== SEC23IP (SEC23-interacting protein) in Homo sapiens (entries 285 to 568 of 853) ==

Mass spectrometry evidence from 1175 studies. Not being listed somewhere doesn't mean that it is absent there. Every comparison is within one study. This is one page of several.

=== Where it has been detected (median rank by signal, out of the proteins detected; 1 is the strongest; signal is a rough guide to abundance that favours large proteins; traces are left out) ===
iPSC-derived cardioids [#1300 of 4600 (1 study)]
melanoma [#1600 of 7300 (3 studies, 1200 to 3100)]
SH-SY5Y cells [#1600 of 7100 (15 studies, middle half 1400 to 1900)]
N/TERT keratinocytes [#1300 of 4700 (1 study)]
trophectoderm stem cells [#1100 of 3000 (1 study)]
HAP1 cells [#1600 of 7100 (11 studies, middle half 1400 to 1900)]
organotypic epidermis [#1600 of 6700 (1 study)]
OPM-2 cells [#1700 of 8100 (1 study)]
MM.1S cells [#1500 of 5600 (8 studies, middle half 1300 to 1700)]
neural progenitor cells [#1700 of 7300 (3 studies, 1600 to 2300)]
SK-N-SH cells (Homo sapiens with West Nile virus) [#1100 of 3200 (1 study)]
UPMM3 cells [#1100 of 3200 (1 study)]
MCF10A cells [#1500 of 5600 (9 studies, middle half 1400 to 1600)]
AML cells [#1500 of 5800 (4 studies, 560 to 3000)]
NCI-H1975 cells [#1400 of 5500 (2 studies, 1100 to 1800)]
UPMD2 cells [#1100 of 3200 (1 study)]
breast [#1500 of 5900 (3 studies, 1200 to 3400)]
PC-3 cells [#1500 of 5800 (10 studies, middle half 1400 to 1700)]
pancreatic tumor epithelium [#1100 of 3200 (1 study)]
KMS-34 cells [#1300 of 4700 (1 study)]
Ramos cells [#1300 of 4500 (5 studies, 1200 to 1500)]
bronchial epithelial cells [#1300 of 4600 (2 studies, 1000 to 1600)]
colorectal tumor [#1400 of 5100 (4 studies, 1300 to 3000)]
HMC3 cells [#1800 of 8100 (2 studies, 1200 to 2400)]
memory T cells [#1500 of 5500 (1 study)]
podocytes [#1000 of 2700 (2 studies, 880 to 1200)]
prefrontal cortex [#1800 of 8500 (1 study)]
PANC-1 and stellate cell co-culture [#930 of 2200 (1 study)]
T2 cells [#1400 of 4700 (1 study)]
RD cells [#1800 of 7700 (2 studies, 1500 to 2000)]
lung adenocarcinoma cells [#1700 of 7100 (2 studies, 1300 to 2100)]
A431/CCKBR cells [#1200 of 3500 (1 study)]
bone marrow mesenchymal stromal cells [#1400 of 4800 (2 studies, 1000 to 1700)]
HT-29 cells [#1700 of 7100 (6 studies, 680 to 2300)]
NT2 cells [#1600 of 6100 (2 studies, 1300 to 1800)]
Merkel cell carcinoma xenograft tumor (Homo sapiens with Mus musculus) [#2100 of 11000 (1 study)]
pancreatic stellate cells [#1300 of 4200 (1 study)]
NCI-H838 cells [#1100 of 3100 (1 study)]
pelvis bone marrow [#1500 of 5500 (1 study)]
Ishikawa cells [#1500 of 5400 (2 studies, 1200 to 1800)]
SeAx cells [#1200 of 3500 (1 study)]
OKF6/TERT1 cells [#1300 of 4100 (1 study)]
CHME3 cells [#1200 of 3800 (1 study)]
SCC61 cells [#1200 of 3300 (1 study)]
A549-ACE2 cells (Homo sapiens with Severe acute respiratory syndrome-related coronavirus) [#1500 of 5700 (1 study)]
WPMY-1 cells [#1100 of 3100 (1 study)]
RCC4 cells [#1600 of 6300 (1 study)]
HMy2.C1R cells [#1800 of 7700 (1 study)]
patient-derived tumoroids [#1700 of 6600 (1 study)]
internal thoracic artery endothelial cells [#1100 of 3000 (1 study)]
cytotrophoblast progenitor cells [#1100 of 2900 (1 study)]
92-1 cells [#1100 of 2900 (1 study)]
MelJuSo cells [#1500 of 5000 (2 studies, 1300 to 1600)]
peripheral blood leukocytes [#1300 of 4100 (1 study)]
T-REx-293 cells [#1700 of 7100 (2 studies, 940 to 2500)]
SEM cells [#1900 of 8100 (1 study)]
C-28/I2 cells [#1300 of 3800 (1 study)]
enteroids [#1700 of 6300 (1 study)]
macrophages [#1300 of 3600 (2 studies, 1200 to 1300)]
CD4+CCR6+ T cells [#1500 of 5000 (1 study)]
intestinal organoid monolayers (Homo sapiens with microbial community) [#1700 of 6300 (1 study)]
prostate cancer cells [#1900 of 8400 (2 studies, 1600 to 2200)]
SK-MEL-147 cells [#1900 of 8000 (1 study)]
HFF-1 cells [#1400 of 4700 (4 studies, 1200 to 1700)]
CD34+ hematopoietic stem/progenitor cells [#1800 of 7000 (1 study)]
451Lu cells [#1300 of 4000 (1 study)]
naive pluripotent stem cells [#1400 of 4300 (1 study)]
craniopharyngioma [#1300 of 3600 (1 study)]
granulosa cells [#1300 of 4000 (4 studies, 1200 to 1800)]
DKFZ-BT40 cells [#1600 of 5600 (1 study)]
WM239A cells [#1800 of 7200 (1 study)]
regulatory T cells [#1200 of 3100 (1 study)]
THP-1 cells (Homo sapiens with Semliki Forest virus) [#1500 of 4900 (1 study)]
SK-N-SH cells [#1200 of 3300 (1 study)]
Caki-2 cells [#1200 of 3300 (1 study)]
cardiac fibroblasts [#1200 of 3200 (2 studies, 930 to 1500)]
OECM-1 cells [#1700 of 6700 (1 study)]
U2OS cells [#1600 of 5900 (16 studies, middle half 1100 to 2000)]
neuroblastoma cells [#1300 of 3800 (1 study)]
dermal fibroblasts [#1600 of 5300 (10 studies, middle half 1000 to 1800)]
ERα-CALUX cells [#1500 of 4700 (1 study)]
MDA-MB-231 cells [#1500 of 4700 (33 studies, middle half 950 to 1800)]
KG-1a cells [#1700 of 6000 (1 study)]
ovarian carcinoma [#1400 of 4400 (1 study)]
OE33 cells [#1500 of 4600 (2 studies, 1300 to 1600)]
MOLM-13 cells [#1500 of 4800 (4 studies, 960 to 2400)]
midbrain organoids [#1400 of 4400 (2 studies)]
RPTEC/TERT1 cells [#1200 of 3300 (2 studies, 1200 to 1300)]
ECRF24 cells [#1200 of 3300 (1 study)]
Mast97 cells [#2000 of 8700 (1 study)]
MCF-7 cells [#1500 of 4800 (28 studies, middle half 1100 to 1800)]
SW480 cells [#1800 of 6900 (7 studies, 510 to 2800)]
SW480 and SW620 cells [#1300 of 3700 (1 study)]
A2780 cells [#1900 of 7300 (3 studies, 1500 to 2400)]
LP-1 cells [#2000 of 8100 (1 study)]
AsPC-1 cells [#1400 of 4000 (3 studies, 1200 to 1400)]
esophagus [#1700 of 5800 (3 studies, 1100 to 2300)]
H441 cells [#1900 of 7600 (3 studies, 1400 to 2300)]
bile duct [#1500 of 4600 (1 study)]
CD3+ T cells [#1200 of 3100 (1 study)]
QH cells [#1300 of 3500 (1 study)]
COR-L24 cells [#2000 of 8500 (1 study)]
low-grade serous ovarian carcinoma cell lines [#1600 of 5500 (1 study)]
LN-229 cells [#1200 of 2900 (1 study)]
conventional CD4+ T cells [#1200 of 3000 (1 study)]
BT40 cells [#1500 of 4600 (1 study)]
gastric cancer cell lines [#1900 of 7500 (1 study)]
DLD-1 cells [#1400 of 4200 (8 studies, middle half 1300 to 1500)]
OV81.2 cells [#1900 of 7200 (1 study)]
SaOS-2 cells [#1600 of 5400 (2 studies, 1100 to 2200)]
CHLA-266 cells [#1200 of 2700 (1 study)]
TT cells [#2000 of 8100 (1 study)]
colon mucosa [#1400 of 3700 (4 studies, 1300 to 1600)]
WI-38 cells [#1100 of 2500 (1 study)]
medulloblastoma [#2000 of 7700 (2 studies, 1500 to 2400)]
BT12 cells [#1100 of 2400 (1 study)]
HBEC3-KT cells [#1500 of 4600 (1 study)]
pancreatic stroma [#1600 of 5300 (1 study)]
naive T cells [#1700 of 5400 (1 study)]
H1299 cells [#1900 of 7300 (3 studies, 1400 to 2000)]
iPSC-derived midbrain progenitor cells [#1800 of 6700 (1 study)]
HEK293A cells [#1500 of 4400 (1 study)]
Burkitt lymphoma tumor [#1600 of 4900 (1 study)]
HaCaT cells [#1600 of 4900 (6 studies, 660 to 2100)]
VCaP cells [#1800 of 6300 (2 studies, 1300 to 2300)]
SU-DIPGXIII cells [#1200 of 2600 (1 study)]
WM-266-4 cells [#1100 of 2500 (1 study)]
MDA-MB-468 cells [#1800 of 6200 (4 studies, 1500 to 2200)]
PNT1A cells [#1700 of 5300 (1 study)]
A431 cells [#1800 of 6200 (4 studies, 1700 to 2200)]
HUVEC-CS cells [#1800 of 5900 (1 study)]
stem cell-derived cardiomyocyte aggregates [#1400 of 4000 (1 study)]
SCaBER cells [#1700 of 5400 (1 study)]
MV4-11 cells [#1800 of 6300 (6 studies, 1300 to 2200)]
22Rv1 cells [#1600 of 5100 (9 studies, middle half 1400 to 2100)]
AGS cells [#1700 of 5300 (3 studies, 1600 to 1700)]
hepatocyte-like cells [#1300 of 3300 (1 study)]
platelets [#1400 of 3500 (5 studies, 1200 to 1800)]
JHOC-5 cells [#1900 of 6900 (2 studies, 1500 to 2400)]
mature monocyte-derived dendritic cells [#1400 of 3800 (1 study)]
MEG-01 cells [#2000 of 7300 (2 studies, 1800 to 2200)]
limbal epithelial stem cells [#1500 of 4100 (1 study)]
MAST109 cells [#2200 of 8700 (1 study)]
bone marrow mesenchymal progenitor cells [#1400 of 3500 (1 study)]
ileum [#1400 of 3500 (1 study)]
MCF7-TR cells [#1300 of 3100 (1 study)]
pheochromocytoma cells [#1400 of 3600 (1 study)]
AC16 cells [#1900 of 6500 (2 studies, 1800 to 2000)]
thoracic aorta [#2000 of 6800 (1 study)]
iPSC-derived macrophages [#1600 of 4500 (4 studies, 1500 to 1900)]
liver metastasis [#2000 of 7000 (1 study)]
skin fibroblasts [#1500 of 4100 (9 studies, middle half 1400 to 1600)]
PEER cells [#1400 of 3400 (1 study)]
SW620 cells [#2000 of 6700 (4 studies, 870 to 2500)]
sperm [#1700 of 5000 (5 studies, 1000 to 2800)]
BT-474 cells [#1800 of 5800 (4 studies, 770 to 2100)]
AML blasts [#1800 of 5800 (2 studies, 1700 to 2000)]
LX-2 cells [#2100 of 7300 (2 studies, 1800 to 2300)]
LN-18 cells [#1100 of 2300 (1 study)]
low-density neutrophils [#1400 of 3200 (1 study)]
epidermis of skin equivalent [#1500 of 3700 (1 study)]
trophoblast stem cells [#1800 of 5200 (2 studies, 1300 to 2200)]
myotubes [#1200 of 2500 (3 studies, 940 to 2400)]
honeycomb cyst airway [#1400 of 3500 (1 study)]
choroid plexus organoids [#1900 of 6300 (1 study)]
PL45 cells [#1200 of 2500 (1 study)]
LM3 cells [#1800 of 5300 (1 study)]
cardiac organoids [#1800 of 5200 (2 studies, 1300 to 2200)]
CD8+ T cells [#1300 of 2800 (2 studies, 1200 to 1400)]
PLB-985 cells [#1900 of 5900 (1 study)]
Jurkat cells [#1900 of 6200 (17 studies, middle half 1900 to 2400)]
CFPAC-1 cells [#1200 of 2200 (2 studies, 980 to 1300)]
AC16 cells (Homo sapiens with Severe acute respiratory syndrome coronavirus 2) [#1600 of 4400 (1 study)]
U251 cells [#1800 of 5400 (3 studies, 1300 to 2300)]
Ewing sarcoma cells [#2100 of 7300 (1 study)]
astrocytes [#1600 of 4000 (3 studies, 1200 to 1600)]
monocyte-derived mature dendritic cells (Homo sapiens with Human alphaherpesvirus 2) [#1600 of 3900 (1 study)]
NLF cells [#1500 of 3600 (1 study)]
kidney [#1600 of 4200 (4 studies, 1500 to 1700)]
SW1710 cells [#1300 of 2500 (1 study)]
T47D cells [#1900 of 5600 (5 studies, 630 to 2100)]
monocyte-derived mature dendritic cells [#1600 of 3900 (1 study)]
HPAF-II cells [#1300 of 2700 (3 studies, 1200 to 1500)]
cerebral organoids [#2000 of 6100 (7 studies, 1500 to 2400)]
BT-20 cells [#1900 of 6000 (2 studies, 1800 to 2100)]
SQ20B cells [#1400 of 3200 (1 study)]
lung [#1700 of 4700 (7 studies, 840 to 2300)]
trophectoderm-like cells [#2300 of 8600 (1 study)]
primary hepatocytes [#1800 of 5400 (2 studies, 1800 to 1900)]
brown adipocytes [#1400 of 3100 (1 study)]
SK-OV-3 cells [#1700 of 4400 (4 studies, 990 to 2400)]
CD34+ bone marrow cells [#1600 of 4100 (1 study)]
microglia [#2200 of 7200 (1 study)]
heart left ventricle [#1900 of 5500 (3 studies, 1700 to 2300)]
tonsil [#1800 of 5000 (1 study)]
KYSE-270 cells [#2300 of 8300 (1 study)]
iPS cells [#1600 of 3800 (4 studies, 1300 to 1900)]
Calu-3 cells (Homo sapiens with Severe acute respiratory syndrome coronavirus 2) [#2200 of 7400 (4 studies, 1000 to 2600)]
foreskin fibroblasts [#1400 of 3000 (3 studies, 690 to 1600)]
liver [#1800 of 4800 (18 studies, middle half 1500 to 2000)]
KM12C cells [#2100 of 6800 (1 study)]
thyroid gland [#1600 of 4100 (2 studies, 1500 to 1800)]
Capan-2 cells [#1500 of 3700 (2 studies, 1300 to 1800)]
leukemic stem/progenitor cells [#2300 of 7800 (1 study)]
HEL92.1.7 cells [#2000 of 5800 (1 study)]
iPSC-derived cardiomyocyte differentiation culture [#1700 of 4400 (1 study)]
OVCAR-8 cells [#2100 of 6300 (2 studies, 1400 to 2700)]
bone marrow stromal stem cells [#1600 of 3700 (1 study)]
HMEC-1 cells [#1500 of 3300 (1 study)]
urinary bladder [#1800 of 4600 (1 study)]
mammary xenograft tumor (Homo sapiens with Mus musculus) [#2300 of 8100 (1 study)]
786-O cells [#1200 of 2200 (1 study)]
peripheral blood leukemia cells [#2000 of 5600 (3 studies, 1700 to 2000)]
induced neurons [#2000 of 5900 (5 studies, 1000 to 2200)]
SU.86.86 cells [#2300 of 7900 (1 study)]
hCMEC/D3 cells [#1900 of 5500 (2 studies, 1800 to 2100)]
KM12SM cells [#2100 of 6700 (1 study)]
A375R cells [#2000 of 5600 (1 study)]
germinal vesicle oocytes [#2000 of 6000 (1 study)]
H1944 cells [#1400 of 2700 (1 study)]
iPSC-derived midbrain dopaminergic neurons [#2200 of 6800 (2 studies, 1800 to 2600)]
hematopoietic stem cells [#1600 of 3500 (1 study)]
cardiac microtissue [#1500 of 3300 (1 study)]
oocytes [#1200 of 1900 (1 study)]
2102Ep cells [#1500 of 3200 (1 study)]
LUHMES cells [#1800 of 4700 (2 studies, 1800 to 1900)]
lung tumor [#1800 of 4700 (5 studies, 830 to 3200)]
neurons [#2000 of 5800 (1 study)]
vertebra bone marrow [#2000 of 5400 (1 study)]
kidney cortex [#1800 of 4600 (2 studies, 1700 to 1900)]
NUGC cells [#1300 of 2200 (1 study)]
monocyte-derived macrophages [#1800 of 4300 (9 studies, middle half 1400 to 2000)]
medulloblastoma tumor [#2500 of 8300 (1 study)]
HD-MB03 cells [#1800 of 4300 (2 studies, 1700 to 1900)]
iPSC-derived podocytes [#1600 of 3400 (1 study)]
monocytes [#1500 of 3000 (3 studies, 1000 to 1700)]
ALL-SIL cells [#1600 of 3300 (1 study)]
colon [#1800 of 4400 (6 studies, 1100 to 2300)]
SK-HEP-1 cells [#1600 of 3600 (1 study)]
myocardium [#2100 of 6000 (1 study)]
colorectal adenoma [#2000 of 5200 (2 studies, 1700 to 2200)]
carotid atherosclerotic plaque [#1800 of 4400 (1 study)]
BE(2)-C cells [#2000 of 5400 (2 studies, 1100 to 2900)]
NT2-D1 cells [#1900 of 4800 (1 study)]
iPSC-derived neurons [#2300 of 6800 (6 studies, 1100 to 3300)]
mobilized peripheral blood CD34+ cells [#2500 of 8300 (1 study)]
skin-derived mast cells [#1800 of 4100 (1 study)]
monocyte-derived mature dendritic cells (Homo sapiens with Human alphaherpesvirus 1) [#1700 of 3900 (1 study)]
type 2 skeletal muscle fibers [#1200 of 1900 (1 study)]
BJ fibroblasts [#1400 of 2500 (1 study)]
SK-N-BE(2) cells (Homo sapiens with Human alphaherpesvirus 3) [#2100 of 5600 (1 study)]
LOUCY cells [#1700 of 3600 (1 study)]
intermediate monocytes [#1800 of 4100 (1 study)]
Calu-3 cells [#2400 of 7400 (2 studies, 2400 to 2500)]
H1688 cells [#1300 of 2200 (1 study)]
telencephalic organoids [#2200 of 5900 (1 study)]
HPAC cells [#1800 of 4300 (2 studies, 1500 to 2100)]
HFE cells [#1100 of 1700 (1 study)]
Hs 766T cells [#1500 of 2700 (1 study)]
MD55A3 cells [#2500 of 7700 (1 study)]
SK-N-BE(2) cells [#2300 of 6600 (2 studies, 2200 to 2300)]
hepatocytes [#1800 of 4100 (7 studies, 1600 to 2600)]
2-cell embryo [#2200 of 6100 (1 study)]
HEL cells [#2100 of 5500 (1 study)]
THP-1 cells (Homo sapiens with Mycobacterium marinum) [#1600 of 3100 (1 study)]
SW48 cells [#1600 of 3400 (1 study)]
T cells [#1800 of 4000 (5 studies, 1200 to 2000)]
air-liquid interface bronchial epithelial cultures (Homo sapiens with Rhinovirus C) [#1200 of 1900 (1 study)]
MOLT-16 cells [#1600 of 3400 (1 study)]
monocytes (Homo sapiens with Zika virus) [#1500 of 2800 (1 study)]
KARPAS-45 cells [#1600 of 3400 (1 study)]
IMR-90 cells [#2500 of 7500 (1 study)]
right atrium [#2100 of 5200 (2 studies, 1800 to 2300)]
double-positive cells [#2200 of 5800 (1 study)]
3D bone model [#1700 of 3300 (1 study)]
iPSC-derived cortical neurons [#2100 of 5500 (2 studies, 1700 to 2600)]
HCT-15 cells [#2200 of 5900 (2 studies, 1400 to 3000)]
circulating osteoprogenitor cells [#1500 of 2900 (1 study)]
Tig120 fibroblasts [#1700 of 3500 (1 study)]
KGN cells [#1800 of 4100 (3 studies, 940 to 1800)]
keratinocytes [#1800 of 4100 (6 studies, 1400 to 2200)]
NCI-H1650 cells [#1700 of 3300 (1 study)]
HPB-ALL cells [#1600 of 3200 (1 study)]
KCNR cells [#2700 of 8700 (1 study)]